CG7072 – GEO11286p1, Drosophila melanogaster

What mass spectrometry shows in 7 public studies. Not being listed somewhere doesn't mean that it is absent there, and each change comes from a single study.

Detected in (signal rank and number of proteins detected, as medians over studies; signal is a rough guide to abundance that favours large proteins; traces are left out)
* flight muscle; rank 210 of 2200 (1 study)
* head; rank 570 of 5300 (3 studies, 180 to 590)
* female reproductive tract; rank 500 of 1700 (1 study)

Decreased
* salm knockdown vs wild type, in indirect flight muscles of adult Drosophila melanogaster: 1.8-fold (n=2)

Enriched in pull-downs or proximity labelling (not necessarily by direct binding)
* Sickie co-immunoprecipitation vs mCherry control, in co-immunoprecipitates from Drosophila melanogaster tissue: quantified only in Sickie pull-down (n=3)

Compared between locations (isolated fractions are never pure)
* jump muscle vs flight muscle, in Drosophila melanogaster: 1.6-fold lower (n=2)